RNF2 (E3 ubiquitin-protein ligase RING2) in Homo sapiens (entries 1 to 260 of 520)

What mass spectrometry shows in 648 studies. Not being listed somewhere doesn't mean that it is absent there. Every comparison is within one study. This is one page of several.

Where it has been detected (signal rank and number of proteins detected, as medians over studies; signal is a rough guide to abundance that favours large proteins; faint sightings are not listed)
- germinal vesicle oocytes  no. 270 of 6000 (1 study)
- blastocyst  no. 260 of 5800 (1 study)
- 2-cell embryo  no. 500 of 6100 (1 study)
- HK-2 cells  no. 860 of 4600 (2 studies, 330 to 1400)
- OV231 cells  no. 1200 of 7200 (1 study)
- D283 Med cells  no. 1500 of 9600 (1 study)
- KYSE-270 cells  no. 1400 of 8300 (1 study)
- HEK293T cells (Homo sapiens with Severe acute respiratory syndrome coronavirus 2)  no. 1100 of 5200 (1 study)
- A2780 cells  no. 1400 of 7600 (2 studies, 1200 to 1700)
- neurons  no. 1300 of 5800 (1 study)
- NBL-S cells  no. 1100 of 3900 (1 study)
- telencephalic organoids  no. 1300 of 5900 (1 study)
- hESC-derived organoids  no. 1500 of 7200 (1 study)
- QBI-293 cells  no. 1500 of 7000 (1 study)
- double-positive cells  no. 1400 of 5800 (1 study)
- NLF cells  no. 1100 of 3600 (1 study)
- trophectoderm-like cells  no. 1800 of 8600 (1 study)
- neural progenitor cells  no. 1500 of 6500 (4 studies, 1300 to 2000)
- peripheral blood leukocytes  no. 1200 of 4100 (1 study)
- TT cells  no. 1700 of 8100 (1 study)
- NT2 cells  no. 1600 of 6100 (2 studies, 1200 to 1900)
- T-ALL cells  no. 1400 of 4800 (2 studies, 740 to 2100)
- SK-N-BE(2)-C cells  no. 1400 of 4700 (1 study)
- acute myeloid leukemia cells  no. 1400 of 4300 (1 study)
- SK-N-BE(2) cells  no. 1600 of 5600 (1 study)
- Hs 578T cells  no. 1600 of 5500 (1 study)
- SK-N-BE(2) cells (Homo sapiens with Human alphaherpesvirus 3)  no. 1600 of 5600 (1 study)
- H9 embryonic stem cells  no. 1500 of 4600 (1 study)
- MAST109 cells  no. 2200 of 8700 (1 study)
- cortical plate  no. 1200 of 2600 (1 study)
- Flp-In 293 cells  no. 2000 of 7700 (1 study)
- Mast97 cells  no. 2200 of 8700 (1 study)
- SU-DIPGXIII cells  no. 1200 of 2600 (1 study)
- embryonic stem cells  no. 2000 of 7100 (6 studies, 1400 to 3500)
- iPSC-derived neurons  no. 2000 of 6900 (5 studies, 1800 to 3600)
- SU.86.86 cells  no. 2200 of 7900 (1 study)
- HEK293 cells  no. 1900 of 6000 (45 studies, middle half 1700 to 2300)
- KARPAS-45 cells  no. 1400 of 3400 (1 study)
- HLE-B3 cells  no. 1700 of 4600 (1 study)
- ventricular zone  no. 1300 of 2600 (1 study)
- T2 cells  no. 1700 of 4700 (1 study)
- A431 cells  no. 2200 of 8000 (2 studies, 2000 to 2500)
- pancreatic cancer cells  no. 2000 of 6300 (3 studies, 1800 to 2600)
- Merkel cell carcinoma xenograft tumor (Homo sapiens with Mus musculus)  no. 2600 of 11000 (1 study)
- MO3.13 cells  no. 1300 of 2400 (2 studies, 810 to 1700)
- ALL-SIL cells  no. 1500 of 3300 (1 study)
- LP-1 cells  no. 2300 of 8100 (1 study)
- HEK293T cells  no. 1900 of 5500 (41 studies, middle half 1300 to 2500)
- OPM-2 cells  no. 2400 of 8100 (1 study)
- lymphoma cell lines  no. 2500 of 9100 (1 study)
- COR-L24 cells  no. 2400 of 8500 (1 study)
- 22Rv1 cells  no. 1900 of 4900 (5 studies, 1300 to 3300)
- cerebral organoids  no. 2000 of 5400 (9 studies, middle half 1400 to 2100)
- skin tumor  no. 2200 of 6500 (1 study)
- OV81.2 cells  no. 2300 of 7200 (1 study)
- NCI-H1650 cells  no. 1600 of 3300 (1 study)
- embryoid bodies  no. 2300 of 7200 (1 study)
- induced pluripotent stem cells  no. 2300 of 7300 (18 studies, middle half 1700 to 2500)
- SH-SY5Y cells  no. 2400 of 7500 (12 studies, middle half 1800 to 3500)
- 1411H cells  no. 1200 of 2100 (1 study)
- JeKo-1 cells  no. 2000 of 5500 (1 study)
- PEO1 cells  no. 2200 of 6300 (1 study)
- Flp-In T-REx 293 cells  no. 2500 of 8300 (1 study)
- LUHMES cells  no. 1900 of 4700 (2 studies, 1500 to 2300)
- RH36 cells  no. 1800 of 4300 (1 study)
- OVCAR-3 cells  no. 2400 of 7300 (3 studies, 1300 to 4200)
- T-REx-293 cells  no. 2300 of 7100 (2 studies, 2000 to 2700)
- pluripotent stem cell-derived neurons  no. 1800 of 4100 (1 study)
- memory T cells  no. 2100 of 5500 (1 study)
- KCNR cells  no. 2600 of 8700 (1 study)
- teratoma  no. 1600 of 3400 (1 study)
- RD cells  no. 2500 of 7700 (2 studies, 2400 to 2600)
- 451Lu cells  no. 1800 of 4000 (1 study)
- DLD-1 cells  no. 2300 of 6600 (5 studies, 1700 to 3400)
- HSMM-C3 cells  no. 1800 of 4100 (1 study)
- Expi293F cells  no. 1600 of 3400 (1 study)
- IMR-32 cells  no. 1600 of 3200 (1 study)
- lentoid bodies  no. 2600 of 8700 (1 study)
- NT2-D1 cells  no. 2000 of 4800 (1 study)
- Jurkat cells  no. 2200 of 6000 (12 studies, middle half 2000 to 2600)
- mobilized peripheral blood CD34+ cells  no. 2600 of 8300 (1 study)
- BE(2)-C cells  no. 2100 of 5400 (2 studies, 1700 to 2500)
- NCI-H660 cells  no. 2800 of 9500 (1 study)
- Huh7 xenograft tumor (Homo sapiens with Mus musculus)  no. 1900 of 4400 (1 study)
- HAP1 cells  no. 2400 of 7000 (10 studies, middle half 2000 to 2900)
- 1321N1 cells  no. 3000 of 11000 (1 study)
- MD55A3 cells  no. 2600 of 7700 (1 study)
- breast tumor  no. 2000 of 4700 (2 studies, 2000 to 2100)
- UM-UC-3 cells  no. 2100 of 5200 (1 study)
- LOUCY cells  no. 1800 of 3600 (1 study)
- BeWo b30 cells  no. 1900 of 4000 (1 study)
- VL-17A cells  no. 2300 of 6100 (1 study)
- CD34+ hematopoietic stem/progenitor cells  no. 2500 of 7000 (1 study)
- RKO cells  no. 2400 of 6100 (6 studies, 1800 to 4300)
- naive T cells  no. 2200 of 5400 (1 study)
- cortical neurons  no. 1400 of 2200 (1 study)
- iPSC-derived cortical neurons  no. 2200 of 5500 (2 studies, 2000 to 2400)
- MM6 cells  no. 2300 of 5900 (1 study)
- 293T cells  no. 2200 of 5400 (2 studies, 1400 to 3100)
- placenta barrier model  no. 2500 of 7000 (1 study)
- NALM-6 cells  no. 2700 of 8100 (1 study)
- Ewing sarcoma xenograft tumors (Homo sapiens with Mus musculus)  no. 2300 of 5600 (1 study)
- LPS141 cells  no. 2500 of 6600 (1 study)
- EA.hy926 cells  no. 2700 of 7900 (2 studies, 2500 to 2900)
- HCT-15 cells  no. 2300 of 5900 (2 studies, 1400 to 3300)
- KG-1a cells  no. 2400 of 6000 (1 study)
- foreskin fibroblasts  no. 2900 of 9000 (1 study)
- HEL92.1.7 cells  no. 2300 of 5800 (1 study)
- ACH-3P cells  no. 1600 of 2600 (1 study)
- BLM cells  no. 2700 of 7700 (1 study)
- luminal progenitor cells  no. 2400 of 5800 (1 study)
- K562 cells  no. 2500 of 6200 (19 studies, middle half 2000 to 2800)
- NB1 cells  no. 2900 of 8300 (2 studies, 2100 to 3600)
- HT-29 cells  no. 2700 of 7500 (5 studies, 2100 to 3300)
- melanoma tumor  no. 1600 of 2700 (1 study)
- SK-N-SH cells  no. 1800 of 3300 (1 study)
- CHLA-266 cells  no. 1700 of 2700 (1 study)
- cardiac organoids  no. 2600 of 6600 (1 study)
- MOLM-13 cells  no. 2400 of 5800 (3 studies, 1600 to 3200)
- A375R cells  no. 2400 of 5600 (1 study)
- MelJuSo cells  no. 2600 of 6700 (1 study)
- cancer cell lines  no. 2700 of 6900 (2 studies, 1100 to 4200)
- HMC3 cells  no. 2900 of 8100 (2 studies, 2700 to 3100)
- leukemic stem/progenitor cells  no. 2800 of 7800 (1 study)
- endometrium  no. 2000 of 4000 (1 study)
- LS180 cells  no. 3400 of 11000 (1 study)
- SK-N-SH cells (Homo sapiens with West Nile virus)  no. 1800 of 3200 (1 study)
- HSB-2 cells  no. 1900 of 3300 (1 study)
- A375 cells  no. 2500 of 6100 (11 studies, middle half 2200 to 2900)
- brain organoids (Homo sapiens with Oropouche virus)  no. 2400 of 5200 (1 study)
- SUP-T1 cells  no. 1800 of 3100 (1 study)
- diffuse intrinsic pontine glioma cells  no. 1700 of 2600 (1 study)
- RD cells (Homo sapiens with Enterovirus A71)  no. 1700 of 2600 (1 study)
- iPSC-derived dopaminergic neurons  no. 3100 of 8800 (1 study)
- iPSC-derived podocytes  no. 1900 of 3400 (1 study)
- neural stem cells  no. 3000 of 8400 (2 studies, 2600 to 3400)
- U2OS cells  no. 2600 of 6000 (14 studies, middle half 2000 to 2800)
- UT-7 cells  no. 2500 of 5900 (1 study)
- SK-N-SH cells (Homo sapiens with Japanese encephalitis virus)  no. 1900 of 3200 (1 study)
- frontal lobe  no. 1800 of 3000 (1 study)
- ME-1 cells  no. 2500 of 5800 (1 study)
- U937 cells  no. 2400 of 5400 (6 studies, 1500 to 3500)
- neural stem cell spheroids  no. 1700 of 2600 (1 study)
- HK-2 cells (Homo sapiens with Severe acute respiratory syndrome coronavirus 2)  no. 2200 of 4300 (1 study)
- PEER cells  no. 2000 of 3400 (1 study)
- granulosa cells  no. 2400 of 5200 (2 studies, 2300 to 2500)
- PC-3 and PC-3M cells  no. 1700 of 2600 (1 study)
- KG-1 cells  no. 2600 of 6000 (1 study)
- choroid plexus organoids  no. 2700 of 6300 (1 study)
- stem cell-derived cerebral organoids  no. 2500 of 5600 (1 study)
- Caki-1 cells  no. 2000 of 3400 (1 study)
- A549-ACE2 cells (Homo sapiens with Severe acute respiratory syndrome coronavirus 2)  no. 2500 of 5400 (2 studies, 1800 to 3200)
- KM12C cells  no. 2800 of 6800 (1 study)
- KM12 cells  no. 2800 of 6700 (1 study)
- CCRF-CEM cells  no. 2100 of 3600 (1 study)
- RS4;11 cells  no. 2600 of 5800 (1 study)
- SKOV3-IP1 cells  no. 2700 of 6300 (1 study)
- P12-ICHIKAWA cells  no. 2000 of 3300 (1 study)
- medulloblastoma  no. 3000 of 7700 (2 studies, 2400 to 3600)
- OCI-AML5 cells  no. 2600 of 5900 (1 study)
- pluripotent stem cells  no. 2600 of 5600 (1 study)
- SW620 cells  no. 2800 of 6700 (4 studies, 2300 to 4500)
- HUVEC-CS cells  no. 2700 of 5900 (1 study)
- 293T cells (Homo sapiens with Severe acute respiratory syndrome coronavirus 2)  no. 3100 of 7600 (1 study)
- OECM-1 cells  no. 2900 of 6700 (1 study)
- Huh7 cells  no. 3000 of 7400 (9 studies, middle half 2700 to 3200)
- brainstem organoids  no. 1900 of 3000 (1 study)
- SET-2 cells  no. 2700 of 5900 (1 study)
- iPSC-derived cardiomyocytes  no. 2800 of 6400 (4 studies, 1700 to 3600)
- bone marrow plasma cells  no. 2200 of 3900 (1 study)
- glioma stem cells  no. 3300 of 8500 (2 studies, 2400 to 4200)
- TIG-3 cells  no. 2900 of 6700 (1 study)
- AC16 cells  no. 2900 of 6500 (2 studies, 2600 to 3200)
- SK-MEL-2 cells  no. 2900 of 6600 (1 study)
- MOLT-16 cells  no. 2100 of 3400 (1 study)
- prostate cancer cells  no. 3300 of 8400 (2 studies, 2300 to 4300)
- Huh7 cells (Homo sapiens with Severe acute respiratory syndrome coronavirus 2)  no. 3100 of 7600 (1 study)
- BT40 cells  no. 2500 of 4600 (1 study)
- AGS cells  no. 2600 of 5300 (3 studies, 2500 to 3600)
- T24 cells  no. 3200 of 7700 (2 studies, 2400 to 3900)
- colon cancer cells  no. 2800 of 6100 (1 study)
- A549 cells (Homo sapiens with Human adenovirus C serotype 5)  no. 2700 of 5600 (1 study)
- Kasumi-1 cells  no. 2600 of 5200 (2 studies, 2200 to 3000)
- kidney organoids  no. 2300 of 3800 (2 studies, 1700 to 2800)
- A549-ACE2 cells (Homo sapiens with Severe acute respiratory syndrome-related coronavirus)  no. 2700 of 5700 (1 study)
- peripheral blood leukemia cells  no. 2700 of 5600 (2 studies, 2200 to 3200)
- HPB-ALL cells  no. 2100 of 3200 (1 study)
- KM12SM cells  no. 3000 of 6700 (1 study)
- OCI-AML2 cells  no. 2600 of 5200 (2 studies, 2100 to 3200)
- ACHN cells  no. 2100 of 3400 (1 study)
- HCT116 cells  no. 2800 of 5900 (26 studies, middle half 2000 to 3300)
- SKM-1 cells  no. 2800 of 6000 (1 study)
- A549-ACE2 cells  no. 2700 of 5400 (2 studies, 1900 to 3500)
- OCI cells  no. 2000 of 2900 (1 study)
- SK-MEL-28 cells  no. 3100 of 7000 (2 studies, 2100 to 4100)
- iPS cells  no. 2300 of 3800 (4 studies, 1900 to 3600)
- HepG2 cells  no. 3300 of 7800 (11 studies, middle half 3100 to 4400)
- WM239A cells  no. 3100 of 7200 (1 study)
- OMM2.3 cells  no. 2100 of 3300 (1 study)
- iPSC-derived cardiac cells  no. 3100 of 6800 (1 study)
- induced neurons  no. 3100 of 6700 (4 studies, 2200 to 3900)
- Mono-Mac-6 cells  no. 2900 of 6000 (1 study)
- Caki-2 cells  no. 2100 of 3300 (1 study)
- SK-MEL-147 cells  no. 3400 of 8000 (1 study)
- HEK293 Flp-In cells  no. 3500 of 8400 (1 study)
- BT-549 cells  no. 3000 of 6100 (2 studies, 2700 to 3200)
- iPSC-derived midbrain progenitor cells  no. 3100 of 6700 (1 study)
- monocytes  no. 2200 of 3400 (1 study)
- LNCaP cells  no. 3100 of 6700 (3 studies, 1200 to 4200)
- CD34+ bone marrow cells  no. 2400 of 4100 (1 study)
- ML-2 cells  no. 2900 of 5800 (1 study)
- MDA-MB-468 cells  no. 4000 of 11000 (1 study)
- MCF10A cells  no. 3300 of 7300 (4 studies, 1700 to 4200)
- Panc-1 cells  no. 3300 of 7200 (4 studies, 1800 to 3800)
- SNU-C5 cells (Homo sapiens with Escherichia coli)  no. 3700 of 9100 (1 study)
- induced hepatocytes  no. 3000 of 5900 (1 study)
- KM12L4a cells  no. 2900 of 5600 (1 study)
- EOL-1 cells  no. 3000 of 5900 (1 study)
- THP-1 cells  no. 3000 of 6000 (7 studies, 2300 to 4800)
- gastric cancer cell lines  no. 3400 of 7500 (1 study)
- CuFi-5 cells  no. 2400 of 3700 (1 study)
- iPSC-derived myoblasts  no. 3000 of 5700 (1 study)
- A673 cells  no. 3000 of 5900 (2 studies, 2300 to 3700)
- Hep3B2.1-7 cells  no. 3200 of 6600 (1 study)
- PSN1 cells  no. 3700 of 8900 (1 study)
- QH cells  no. 2300 of 3500 (1 study)
- LM2 cells  no. 3400 of 7400 (1 study)
- PC-3 cells  no. 3400 of 7600 (3 studies, 3400 to 3600)
- fibroblasts  no. 3400 of 7600 (1 study)
- HUVEC  no. 3700 of 8900 (2 studies, 3700 to 3800)
- 143B cells  no. 2700 of 4500 (1 study)
- MEL202 R625G-DEG cells  no. 3500 of 7900 (1 study)
- Ishikawa cells  no. 2900 of 5400 (2 studies, 2300 to 3500)
- brain endothelial cells  no. 3700 of 8500 (1 study)
- BJ-5ta cells  no. 3200 of 6400 (1 study)
- peripheral blood AML blasts  no. 3000 of 5500 (1 study)
- MV4-11 cells  no. 3500 of 7700 (2 studies, 3400 to 3600)
- iPSC-derived neural cells  no. 3700 of 8300 (1 study)
- SNU-C5 cells  no. 3600 of 8000 (1 study)
- ERα-CALUX cells  no. 2800 of 4700 (1 study)
- Ramos cells  no. 3000 of 5500 (2 studies)
- MDA-MB-231 cells  no. 3100 of 5900 (13 studies, middle half 2400 to 3600)
- AML cells  no. 3000 of 5400 (2 studies, 2600 to 3300)
- A549 cells  no. 3500 of 7400 (15 studies, middle half 2800 to 3800)
- N/TERT-1 keratinocytes  no. 3300 of 6900 (1 study)
- HBEC3-KT cells  no. 2700 of 4600 (1 study)
- medulloblastoma tumor  no. 3700 of 8300 (1 study)
- hTERT RPE-1 cells  no. 3600 of 7800 (2 studies, 2500 to 4700)
- HMy2.C1R cells  no. 3600 of 7700 (1 study)
- AML blasts  no. 3100 of 5800 (2 studies, 2600 to 3600)
- NB4 cells  no. 3100 of 6000 (1 study)
- CD4+ T cells  no. 3600 of 7700 (2 studies, 2400 to 4800)
- HEK293A cells  no. 2700 of 4400 (1 study)
- K029A cells  no. 3200 of 6300 (1 study)
- differentiated neural progenitor cells  no. 3100 of 5900 (1 study)
- stem cell-derived islets  no. 2800 of 4700 (1 study)
- aortic endothelial cells  no. 3800 of 8600 (1 study)
- patient-derived glioblastoma cells  no. 2600 of 4100 (1 study)
- MCF7 cells  no. 3600 of 7500 (10 studies, middle half 3000 to 4000)
- Huh7 cells (Homo sapiens with MERS coronavirus)  no. 3400 of 6900 (1 study)